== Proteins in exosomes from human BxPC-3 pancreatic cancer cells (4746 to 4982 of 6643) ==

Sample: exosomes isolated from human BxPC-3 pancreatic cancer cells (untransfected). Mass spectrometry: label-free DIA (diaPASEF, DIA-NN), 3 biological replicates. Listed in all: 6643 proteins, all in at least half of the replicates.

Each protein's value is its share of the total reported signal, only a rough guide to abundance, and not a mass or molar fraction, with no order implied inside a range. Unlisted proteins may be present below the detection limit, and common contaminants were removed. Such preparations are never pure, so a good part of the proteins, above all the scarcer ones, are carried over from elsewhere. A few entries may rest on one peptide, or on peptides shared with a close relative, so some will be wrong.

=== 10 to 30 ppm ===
ADAMTS13 [Q76LX8]: annotated in: secreted; AFF4 [Q9UHB7]: annotated in: nucleus and chromosome; AFG2B [Q9BVQ7]: annotated in: cytoplasm and cytoskeleton; AHNAK2 [Q8IVF2]: annotated in: nucleus; AKAP10 [O43572]: annotated in: mitochondrion and membrane; ALG2 [Q9H553]: annotated in: endoplasmic reticulum; ALKBH5 [Q6P6C2]: annotated in: nucleus; AMH [P03971]: annotated in: secreted; AP1S2 [P56377]: annotated in: Golgi and cytoplasmic vesicle membrane; ARFGAP1 [Q8N6T3]: annotated in: cytoplasm and Golgi; ARMC10 [Q8N2F6]: annotated in: endoplasmic reticulum and mitochondrion; AURKB [Q96GD4]: annotated in: nucleus and chromosome; B4GALNT1 [Q00973]: annotated in: Golgi; BAIAP2L1 [Q9UHR4]: annotated in: cytoplasm and cytoskeleton; BCAP29 [Q9UHQ4]: annotated in: endoplasmic reticulum.
BCL2L13 [Q9BXK5]: annotated in: mitochondrion and nucleus; BICD2 [Q8TD16]: annotated in: Golgi and cytoplasm; BRD7 [Q9NPI1]: annotated in: nucleus and chromosome; CAVIN2 [O95810]: annotated in: cytoplasm and cytosol; CCL1 [P22362]: annotated in: secreted; CEMIP2 [Q9UHN6]: annotated in: cell membrane; CHL1 [O00533]: annotated in: cell membrane and secreted; CHLSN [Q9BRJ6]: annotated in: secreted; CHRAC1 [Q9NRG0]: annotated in: nucleus; CIAO2A [Q9H5X1]: annotated in: cytoplasm; CKAP2 [Q8WWK9]: annotated in: cytoplasm and cytoskeleton; CKMT1A [P12532]: annotated in: mitochondrion; CMSS1 [Q9BQ75]; COL1A1 [P02452]: annotated in: secreted and extracellular space; CRABP2 [P29373]: annotated in: cytoplasm and endoplasmic reticulum.
CRELD1 [Q96HD1]: annotated in: membrane; CRYL1 [Q9Y2S2]: annotated in: cytoplasm; CTDP1 [Q9Y5B0]: annotated in: nucleus and cytoplasm; CUX1 [Q13948]: annotated in: Golgi; CYP20A1 [Q6UW02]: annotated in: membrane; DEGS1 [O15121]: annotated in: mitochondrion and endoplasmic reticulum; DENND2D [Q9H6A0]: annotated in: cytoplasm; DEPDC7 [Q96QD5]; DESI1 [Q6ICB0]: annotated in: cytoplasm and nucleus; DGKA [P23743]: annotated in: cytoplasm and cytosol; DHFR2 [Q86XF0]: annotated in: mitochondrion; DIDO1 [Q9BTC0]: annotated in: cytoplasm and nucleus; DMXL1 [Q9Y485]; DNMT3A [Q9Y6K1]: annotated in: nucleus and chromosome; DSG2 [Q14126]: annotated in: cell membrane and cell junction.
DUSP22 [Q9NRW4]: annotated in: cytoplasm; DYRK1A [Q13627]: annotated in: nucleus; EEF1AKMT2 [Q5JPI9]: annotated in: cytoplasm and nucleus; EEPD1 [Q7L9B9]; EIF2AK4 [Q9P2K8]: annotated in: cytoplasm; EIF4B [P23588]; EP400 [Q96L91]: annotated in: nucleus; FAM20C [Q8IXL6]: annotated in: Golgi and secreted; FAM50A [Q14320]: annotated in: nucleus; FBXO3 [Q9UK99]: annotated in: nucleus; FCF1 [Q9Y324]: annotated in: nucleus and nucleolus; FCN3 [O75636]: annotated in: secreted; FLAD1 [Q8NFF5]: annotated in: mitochondrion and cytoplasm; FLI1 [Q01543]: annotated in: nucleus; FTO [Q9C0B1]: annotated in: nucleus and cytoplasm.
FUS [P35637]: annotated in: nucleus; GID4 [Q8IVV7]; GIPC2 [Q8TF65]: annotated in: cytoplasm; GNG2 [P59768]: annotated in: cell membrane; GNL3L [Q9NVN8]: annotated in: nucleus and nucleolus; GNPDA2 [Q8TDQ7]: annotated in: cytoplasm; GPATCH1 [Q9BRR8]; GRAMD1B [Q3KR37]: annotated in: endoplasmic reticulum and cell membrane; GSTCD [Q8NEC7]: annotated in: cytoplasm; GTF2E2 [P29084]: annotated in: nucleus; HACD3 [Q9P035]: annotated in: endoplasmic reticulum; HECA [Q9UBI9]; HERC2 [O95714]: annotated in: cytoplasm and cytoskeleton; HS3ST4 [Q9Y661]: annotated in: Golgi; HSD17B7 [P56937]: annotated in: endoplasmic reticulum.
HSF1 [Q00613]: annotated in: nucleus and cytoplasm; HUS1 [O60921]: annotated in: nucleus and cytoplasm; IFT56 [A0AVF1]: annotated in: cell projection and cilium; IL13RA1 [P78552]: annotated in: membrane; IRAK1 [P51617]: annotated in: cytoplasm and nucleus; ISCA2 [Q86U28]: annotated in: mitochondrion; ITGB1BP1 [O14713]: annotated in: nucleus and cytoplasm; ITGB4 [P16144]: annotated in: cell membrane and cell junction; IVNS1ABP [Q9Y6Y0]: annotated in: cytoplasm and cytoskeleton; JPT2 [Q9H910]: annotated in: cytoplasm and nucleus; KANK1 [Q14678]: annotated in: cytoplasm and cell cortex; KCTD9 [Q7L273]; KDELR3 [O43731]: annotated in: endoplasmic reticulum and Golgi; KDM5C [P41229]: annotated in: nucleus; KRTCAP2 [Q8N6L1]: annotated in: endoplasmic reticulum.
LAMC1 [P11047]: annotated in: secreted and extracellular space; LAT [O43561]: annotated in: cell membrane; LLGL2 [Q6P1M3]: annotated in: cytoplasm; LPGAT1 [Q92604]: annotated in: endoplasmic reticulum; LRRC25 [Q8N386]: annotated in: membrane and cytoplasm; LSM14A [Q8ND56]: annotated in: cytoplasm and p-body; LTBR [P36941]: annotated in: membrane; LTN1 [O94822]: annotated in: cytoplasm and cytosol; LY86 [O95711]: annotated in: secreted and extracellular space; MAIP1 [Q8WWC4]: annotated in: mitochondrion; MAP2K3 [P46734]; MAP2K7 [O14733]: annotated in: nucleus and cytoplasm; MBTPS1 [Q14703]: annotated in: endoplasmic reticulum and Golgi; MCU [Q8NE86]: annotated in: mitochondrion; MED21 [Q13503]: annotated in: nucleus.
MED24 [O75448]: annotated in: nucleus; MED30 [Q96HR3]: annotated in: nucleus; MET [P08581]: annotated in: membrane and secreted; METTL26 [Q96S19]; METTL9 [Q9H1A3]: annotated in: endoplasmic reticulum and mitochondrion; MGST3 [O14880]: annotated in: mitochondrion; MLH1 [P40692]: annotated in: nucleus and chromosome; MPC2 [O95563]: annotated in: mitochondrion; MRM3 [Q9HC36]: annotated in: mitochondrion; MRPL37 [Q9BZE1]: annotated in: mitochondrion; MRPL47 [Q9HD33]: annotated in: mitochondrion; MRPL58 [Q14197]: annotated in: mitochondrion; MRPS10 [P82664]: annotated in: mitochondrion; MRPS15 [P82914]: annotated in: mitochondrion; MRPS18B [Q9Y676]: annotated in: mitochondrion.
MRPS9 [P82933]: annotated in: mitochondrion; MSI2 [Q96DH6]: annotated in: cytoplasm; MSR1 [P21757]: annotated in: membrane; MST1 [P26927]: annotated in: secreted; MT-ATP8 [P03928]: annotated in: mitochondrion; MTPAP [Q9NVV4]: annotated in: cytoplasm and mitochondrion; MTR [Q99707]: annotated in: cytoplasm; MTRES1 [Q9P0P8]: annotated in: mitochondrion; NAA30 [Q147X3]: annotated in: cytoplasm and nucleus; NACC1 [Q96RE7]: annotated in: nucleus and cytoplasm; NAPSA [O96009]: annotated in: secreted; NCEH1 [Q6PIU2]: annotated in: cell membrane and microsome; NFKBIE [O00221]: annotated in: cytoplasm; NFYC [Q13952]: annotated in: nucleus; NHERF2 [Q15599]: annotated in: endomembrane system and nucleus.
NINJ1 [Q92982]: annotated in: cell membrane and synaptic cell membrane; NRBF2 [Q96F24]: annotated in: nucleus and cytoplasm; NSRP1 [Q9H0G5]: annotated in: nucleus; NUF2 [Q9BZD4]: annotated in: nucleus and chromosome; NUP153 [P49790]: annotated in: nucleus and nuclear pore complex; OPTN [Q96CV9]: annotated in: cytoplasm and perinuclear region; OTULINL [Q9NUU6]: annotated in: cytoplasm and endoplasmic reticulum; PAK1 [Q13153]: annotated in: cytoplasm and cell junction; PARP12 [Q9H0J9]: annotated in: nucleus and Golgi; PCBD1 [P61457]: annotated in: cytoplasm and nucleus; PDCL [Q13371]: annotated in: cell projection and cilium; PDXP [Q96GD0]: annotated in: cytoplasm and cytosol; PEX14 [O75381]: annotated in: peroxisome; PGLYRP1 [O75594]: annotated in: secreted and cytoplasmic granule; PHF23 [Q9BUL5]: annotated in: nucleus and cytoplasm.
PHF3 [Q92576]; PHLDA3 [Q9Y5J5]: annotated in: cytoplasm and membrane; PHLDB1 [Q86UU1]; PIR [O00625]: annotated in: nucleus and cytoplasm; PKP2 [Q99959]: annotated in: nucleus and cell junction; PNPO [Q9NVS9]; POLR2I [P36954]: annotated in: nucleus and nucleolus; PPP1R10 [Q96QC0]: annotated in: nucleus and chromosome; PRKAB2 [O43741]; PRKACA [P17612]: annotated in: cytoplasm and cell membrane; PRMT6 [Q96LA8]: annotated in: nucleus; PSPH [P78330]: annotated in: cytoplasm and cytosol; PTAR1 [Q7Z6K3]; PTCD1 [O75127]: annotated in: mitochondrion; PTGR3 [Q8N4Q0]: annotated in: peroxisome.
PTMA [P06454]: annotated in: nucleus; PTPN9 [P43378]: annotated in: cytoplasm; PYCR1 [P32322]: annotated in: mitochondrion; RAB44 [Q7Z6P3]: annotated in: cell membrane; RABGEF1 [Q9UJ41]: annotated in: cytoplasm and early endosome; RALGAPA2 [Q2PPJ7]: annotated in: cytoplasm; RASAL3 [Q86YV0]: annotated in: cytoplasm and cell cortex; RBBP6 [Q7Z6E9]: annotated in: nucleus and nucleolus; RBM27 [Q9P2N5]: annotated in: cytoplasm and nucleus; RBM33 [Q96EV2]: annotated in: nucleus and cytoplasm; RBP2 [P50120]: annotated in: cytoplasm; RCN3 [Q96D15]: annotated in: endoplasmic reticulum; RFT1 [Q96AA3]: annotated in: endoplasmic reticulum; RIPK1 [Q13546]: annotated in: cytoplasm and cell membrane; RIPOR1 [Q6ZS17]: annotated in: cytoplasm and Golgi.
RNF149 [Q8NC42]: annotated in: membrane; RRM2B [Q7LG56]: annotated in: cytoplasm and nucleus; RUNX2 [Q13950]: annotated in: nucleus and cytoplasm; SAAL1 [Q96ER3]: annotated in: nucleus; SAP30 [O75446]: annotated in: nucleus; SCFD2 [Q8WU76]; SEC22A [Q96IW7]: annotated in: endoplasmic reticulum; SGPL1 [O95470]: annotated in: endoplasmic reticulum; SH3BGRL2 [Q9UJC5]: annotated in: nucleus; SIK3 [Q9Y2K2]: annotated in: cytoplasm; SIRT2 [Q8IXJ6]: annotated in: nucleus and cytoplasm; SLC25A12 [O75746]: annotated in: mitochondrion; SLC35F6 [Q8N357]: annotated in: mitochondrion and lysosome; SMAD3 [P84022]: annotated in: cytoplasm and nucleus; SMG1 [Q96Q15]: annotated in: nucleus and cytoplasm.
SMPD4 [Q9NXE4]: annotated in: endoplasmic reticulum and Golgi; SNIP1 [Q8TAD8]: annotated in: nucleus; SOS1 [Q07889]; SPC25 [Q9HBM1]: annotated in: nucleus and chromosome; SPNS1 [Q9H2V7]: annotated in: lysosome and mitochondrion; SPPL2B [Q8TCT7]: annotated in: cell membrane and Golgi; STMN3 [Q9NZ72]: annotated in: Golgi and cell projection; SUMO3 [P55854]: annotated in: cytoplasm and nucleus; SYNJ2BP [P57105]: annotated in: mitochondrion; TAF12 [Q16514]: annotated in: nucleus; TBC1D17 [Q9HA65]: annotated in: cytoplasmic vesicle and autophagosome; TENT5A [Q96IP4]: annotated in: cytoplasm; TERF2IP [Q9NYB0]: annotated in: nucleus and cytoplasm; TEX30 [Q5JUR7]; THADA [Q6YHU6].
THUMPD1 [Q9NXG2]; TIMM23 [O14925]: annotated in: mitochondrion; TIMM9 [Q9Y5J7]: annotated in: mitochondrion; TINAGL1 [Q9GZM7]: annotated in: secreted; TMC6 [Q7Z403]: annotated in: endoplasmic reticulum and Golgi; TNFAIP8 [O95379]: annotated in: cytoplasm; TOMM22 [Q9NS69]: annotated in: mitochondrion; TONSL [Q96HA7]: annotated in: nucleus and chromosome; TREM2 [Q9NZC2]: annotated in: cell membrane and secreted; TUBB2B [Q9BVA1]: annotated in: cytoplasm and cytoskeleton; TUT7 [Q5VYS8]: annotated in: cytoplasm; TXNDC9 [O14530]: annotated in: cytoplasm and nucleus; UBAC2 [Q8NBM4]: annotated in: endoplasmic reticulum; UBE2F [Q969M7]; USP11 [P51784]: annotated in: nucleus and cytoplasm.
VAMP2 [P63027]: annotated in: cytoplasmic vesicle and secretory vesicle; VAV2 [P52735]; VIRMA [Q69YN4]: annotated in: nucleus and nucleoplasm; VPS50 [Q96JG6]: annotated in: recycling endosome and membrane; WDR55 [Q9H6Y2]: annotated in: nucleus and nucleolus; WDR7 [Q9Y4E6]; WWP1 [Q9H0M0]: annotated in: cytoplasm and cell membrane; ZBTB8OS [Q8IWT0]; ZCCHC8 [Q6NZY4]: annotated in: nucleus and nucleoplasm; ZFP91 [Q96JP5]: annotated in: nucleus; ZMAT2 [Q96NC0]: annotated in: nucleus; ZNF280C [Q8ND82]: annotated in: nucleus.